# recB – RecBCD enzyme subunit RecB in Pseudomonas aeruginosa

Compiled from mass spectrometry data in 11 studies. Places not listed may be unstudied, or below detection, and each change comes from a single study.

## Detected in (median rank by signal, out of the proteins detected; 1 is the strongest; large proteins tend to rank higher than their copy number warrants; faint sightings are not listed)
cultured cells (Pseudomonas aeruginosa with Pseudomonas phage WCHPA-P1)	no. 1400 of 3400 (1 study)
cultured cells (Pseudomonas aeruginosa with Pseudomonas phage phiKZ)	no. 1400 of 3000 (2 studies, 1100 to 1700)
cultured cells	no. 1700 of 3300 (9 studies, middle half 1500 to 1900)

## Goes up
carbenicillin (4 h) vs untreated 4 h control [Pseudomonas aeruginosa clinical isolate LESB58 grown in cation-adjusted Mueller-Hinton broth]: 1.8-fold (n=4)